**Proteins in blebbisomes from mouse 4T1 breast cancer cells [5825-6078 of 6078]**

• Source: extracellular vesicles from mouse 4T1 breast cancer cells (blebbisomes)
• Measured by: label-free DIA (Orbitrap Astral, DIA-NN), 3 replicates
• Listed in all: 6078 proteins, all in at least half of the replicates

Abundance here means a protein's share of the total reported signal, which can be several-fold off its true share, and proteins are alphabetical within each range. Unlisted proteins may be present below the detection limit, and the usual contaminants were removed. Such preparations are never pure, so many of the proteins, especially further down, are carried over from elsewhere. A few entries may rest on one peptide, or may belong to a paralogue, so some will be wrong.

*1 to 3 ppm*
Abca2: known location: endosome membrane and lysosome; Adnp: known location: nucleus and chromosome; Adrb2: known location: cell membrane and early endosome; Ak6: known location: cytoplasm and nucleus; Akap12: known location: cytoplasm and cytoskeleton; Akt3: known location: nucleus and cytoplasm; Aldh1l2: known location: mitochondrion; Alkbh3: known location: nucleus and cytoplasm; Aoc2: known location: cell membrane; Ap4m1: known location: Golgi and early endosome; Arap2: known location: cytoplasm; Arnt: known location: nucleus; Asf1b: known location: nucleus and cytoplasm; Atg13: known location: cytoplasm and cytosol.
Atp2b4: known location: membrane and cell projection; Bbs9: known location: cell projection and cilium membrane; Bcl2l11: known location: membrane and mitochondrion; Borcs7: known location: lysosome; Brap: known location: cytoplasm; Bspry: known location: cytoplasm and membrane; Cap2: known location: cell membrane; Casp9; Ccndbp1: known location: cytoplasm and nucleus; Ccnl1: known location: nucleus and nucleoplasm; Cd2bp2: known location: cytoplasm and nucleus; Cd5: known location: cell membrane; Cdc37l1: known location: cytoplasm; Cdyl: known location: nucleus and chromosome.
Chlsn: known location: secreted; Churc1; Clcn2: known location: cell membrane and myelin membrane; Clec2d: known location: cell membrane; Cmtr2: known location: nucleus and cytoplasm; Col3a1: known location: secreted and extracellular space; Cops7b: known location: cytoplasm and nucleus; Crim1: known location: membrane; Ctif: known location: cytoplasm and perinuclear region; Cwc27: known location: nucleus; Cxcl16: known location: membrane; Cxxc1: known location: nucleus; Cyb5r4: known location: endoplasmic reticulum; Ddx24: known location: cytoplasm and nucleus.
Dhdds: known location: endoplasmic reticulum; DSCC1: known location: nucleus; Dtx4: known location: cytoplasm; Dus4l; Dync2i1: known location: cell projection and cilium; Eef2k; Enkd1: known location: cytoplasm and cytoskeleton; Epb41l4b: known location: cytoplasm and cell junction; Fbp2: known location: cell junction and cytoplasm; Fkbp7: known location: endoplasmic reticulum; Fmn1: known location: nucleus and cytoplasm; Fn3krp; Fxyd3: known location: cell membrane; Fzd3: known location: membrane and cell membrane.
Gas2l1: known location: cytoplasm and cytoskeleton; Gba2: known location: endoplasmic reticulum and Golgi; Gemin6: known location: nucleus and nucleoplasm; Gemin8: known location: nucleus and gem; Ghdc: known location: endoplasmic reticulum and nucleus; Gins4: known location: nucleus and chromosome; Golph3l: known location: Golgi; Gtf2f1: known location: nucleus; Hace1: known location: Golgi and cytoplasm; Hebp2: known location: cytoplasm and mitochondrion; Homer3: known location: cytoplasm and postsynaptic density; Igtp: known location: endoplasmic reticulum and cytoplasmic vesicle membrane; Irak4: known location: cytoplasm; Jund: known location: nucleus.
Kdm3b: known location: nucleus; Kifc1: known location: nucleus and cytoplasm; Lamtor5: known location: lysosome and cytoplasm; Lif: known location: secreted; Lrig2: known location: cell membrane and cytoplasm; Lsm14b: known location: cytoplasm and cytoplasmic ribonucleoprotein granule; Ly6c1: known location: cell membrane; Manea: known location: Golgi; Marchf8: known location: Golgi and endoplasmic reticulum; Marveld3: known location: membrane and cell junction; Mbd3: known location: nucleus and chromosome; Mcfd2: known location: endoplasmic reticulum and Golgi; Mcm3ap: known location: cytoplasm and nucleus; Med13: known location: nucleus.
Med20: known location: nucleus; Med8: known location: nucleus; Med9: known location: nucleus; Mki67: known location: chromosome and nucleus; Mob3b; Msantd2; Mtfr1: known location: mitochondrion; Mybpc3; Myo19: known location: mitochondrion and cytoplasm; N4bp3: known location: cytoplasmic vesicle and cell projection; Naa11: known location: cytoplasm and nucleus; Ndel1: known location: cytoplasm and cytoskeleton; Nectin4: known location: cell membrane and cell junction; Neurl3: known location: cytoplasm.
Nfat5: known location: nucleus and cytoplasm; Nfia: known location: nucleus; Nfyc: known location: nucleus; Ngef: known location: cytoplasm and membrane; Ngly1: known location: cytoplasm; Npnt: known location: secreted and extracellular space; Nsun6: known location: cytoplasm; Ntn1: known location: secreted and cytoplasm; Nudt14: known location: cytoplasm; Nup50: known location: nucleus and nuclear pore complex; Oxr1: known location: mitochondrion and nucleus; P3h2: known location: endoplasmic reticulum and sarcoplasmic reticulum; Paip2: known location: cytoplasm; Paxbp1: known location: nucleus.
Pbrm1: known location: nucleus; Pde4dip: known location: cytoplasm and cytoskeleton; Pex11g: known location: peroxisome; Pi4kb: known location: endomembrane system and mitochondrion; Plbd1: known location: lysosome; Pomk: known location: endoplasmic reticulum; Pou2f1: known location: nucleus; Ppp1r13b: known location: cytoplasm and nucleus; Ppp1r37; Ppp1r8: known location: nucleus; Ppp3cc: known location: mitochondrion; Ptpn2: known location: endoplasmic reticulum and nucleus; Q6PIU9 (Uncharacterized protein FLJ45252 homolog); Q8C708 (Transmembrane protein C16orf54 homolog): known location: membrane.
Q8WUR0 (Protein C19orf12 homolog): known location: mitochondrion and endoplasmic reticulum; Q9D9H8 (Mitochondrial protein C2orf69 homolog): known location: mitochondrion; QNG1; Rab20: known location: cytoplasmic vesicle and phagosome; Rab2b: known location: cell membrane and endoplasmic reticulum; Rab40b: known location: cell membrane and cytoplasm; Rap1gap: known location: Golgi; Rbm43; Rbsn: known location: cell membrane and early endosome membrane; Rgl2; Rhobtb1; Riok3: known location: cytoplasm; Rpe; Rpl22l1.
Rrp7a: known location: nucleus and nucleolus; Rxylt1: known location: Golgi; Sacs: known location: cytoplasm; Samd4a: known location: cytoplasm and cell projection; Sav1: known location: nucleus and cytoplasm; Sdc3: known location: cell membrane; Selenoo: known location: mitochondrion; Sergef: known location: cytoplasm and nucleus; Sharpin: known location: cytoplasm and cytosol; Shroom4: known location: cytoplasm and cytoskeleton; Slc10a7: known location: cell membrane and endoplasmic reticulum; Slc11a1: known location: late endosome membrane and lysosome; Slc19a2: known location: cell membrane; Slc35g1: known location: cell membrane and endoplasmic reticulum.
Slc45a4: known location: membrane; Smad2: known location: cytoplasm and nucleus; Smad5: known location: cytoplasm and nucleus; Smap; Smarcad1: known location: nucleus and chromosome; Smarcd3: known location: nucleus; Smndc1: known location: nucleus and cajal body; Smox: known location: cytoplasm and nucleus; Spag1: known location: cytoplasm and dynein axonemal particle; Spats2: known location: cytoplasm; Spry4: known location: cytoplasm and cell projection; Srsf4: known location: nucleus; Tacc2: known location: cytoplasm and nucleus; Taf6l: known location: nucleus.
Taok2: known location: cytoplasmic vesicle membrane and cytoplasm; Tbc1d7: known location: lysosome and cytoplasmic vesicle; Tbp: known location: nucleus; Tcp11l2: known location: cytoplasm and cytoskeleton; Tctn2: known location: membrane and cytoplasm; Tfcp2: known location: nucleus; Tgfb3: known location: secreted and extracellular space; Thyn1: known location: nucleus; Tmem102: known location: cell membrane; Tmem150a: known location: cell membrane; Tmem168: known location: nucleus; Tmem175: known location: endosome membrane and lysosome; Tmem38b: known location: endoplasmic reticulum; Tmem62: known location: membrane.
Tnfaip8: known location: cytoplasm; Tp53bp1: known location: nucleus and chromosome; Traf3: known location: cytoplasm and endosome; Trim44; Trim65: known location: cytoplasm; Ttc9c; Tti1: known location: cytoplasm; Ube2f; Ubl5: known location: cytoplasm and nucleus; Ubtd2: known location: cytoplasm; Ulk2: known location: cytoplasmic vesicle membrane; Urm1: known location: cytoplasm; Uroc1; Utp14a: known location: nucleus and nucleolus.
Utp23: known location: nucleus and nucleolus; Uvrag: known location: late endosome and lysosome; Vcpkmt: known location: cytoplasm; Virma: known location: nucleus and nucleoplasm; Vnn1: known location: cell membrane; Wapl: known location: nucleus and chromosome; Wdr55: known location: nucleus and nucleolus; Wdr62: known location: nucleus and cytoplasm; Wdr76; Wnt10a: known location: secreted and extracellular space; Wwox: known location: cytoplasm and nucleus; Yeats2: known location: nucleus; Ythdc2: known location: cytoplasm and perinuclear region; Zc3hav1l.
Zmym2: known location: nucleus; Znf277: known location: nucleus and cytoplasm; Znf638: known location: nucleus.

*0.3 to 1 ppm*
Atg101: known location: cytoplasm and preautophagosomal structure; Cd274: known location: cell membrane and early endosome membrane; Cnot6: known location: cytoplasm and nucleus; Evc: known location: cell membrane and cytoplasm; Faap100: known location: nucleus; Fam174a: known location: membrane; Fbxo38: known location: cytoplasm and cytosol; Gpn1: known location: cytoplasm and nucleus; Ift27: known location: cell projection and cilium.
Jag2: known location: membrane; Lpar2: known location: cell surface and cell membrane; LRWD1: known location: nucleus and chromosome; Manbal: known location: membrane; Mlst8: known location: lysosome and cytoplasm; Ncbp3: known location: nucleus and cytoplasm; Nlgn4l: known location: cell membrane and postsynaptic cell membrane; Nsd2: known location: nucleus and chromosome; Orc2: known location: nucleus.
Pcmtd2: known location: cytoplasm; Phykpl: known location: mitochondrion; Pigm: known location: endoplasmic reticulum; Plekhh2: known location: cytoplasm and cytoskeleton; Prex1: known location: cytoplasm and cytosol; Q9CWB7 (Glutaredoxin-like protein C5orf63 homolog); Rbm19: known location: nucleus and nucleolus; Reck: known location: cell membrane; Riok1: known location: cytoplasm and cytosol.
Rnaseh2b: known location: nucleus; Selenbp2: known location: nucleus and cytoplasm; Setd1a: known location: nucleus and chromosome; Sh3bp5l; Sh3rf1: known location: cytoplasm and perinuclear region; Smc6: known location: nucleus and chromosome; Sord: known location: mitochondrion and cell projection; Stxbp4: known location: cytoplasm; Sufu: known location: cytoplasm and nucleus.
Tgfb1: known location: secreted and extracellular space; Thap12; Yy1: known location: nucleus and cytoplasm; Znrf2: known location: endosome membrane and lysosome.

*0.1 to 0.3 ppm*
Srr.